## PE O-18:3_20:4

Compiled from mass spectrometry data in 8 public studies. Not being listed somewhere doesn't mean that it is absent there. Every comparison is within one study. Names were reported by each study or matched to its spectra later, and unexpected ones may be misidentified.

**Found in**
* blood (Homo sapiens) [1 study]
* adrenal gland (Mus musculus) [1 study]
* eye (Mus musculus) [1 study]
* kidney (Mus musculus) [1 study]
* small intestine (Mus musculus) [1 study]
* testis (Mus musculus) [1 study]
* retina (Mus musculus) [1 study]
* lung airways (Mus musculus) [1 study]
* lung (Mus musculus) [1 study]
* lung (Mus musculus with Mycobacterium tuberculosis) [1 study]
* liver (Mus musculus) [1 study]
* bone marrow-derived macrophages (Mus musculus) [1 study]
* heart (Rattus norvegicus) [1 study]
* kidney (Rattus norvegicus) [1 study]
* lung (Rattus norvegicus) [1 study]
* brown adipose tissue (Rattus norvegicus) [1 study]
* white adipose tissue (Rattus norvegicus) [1 study]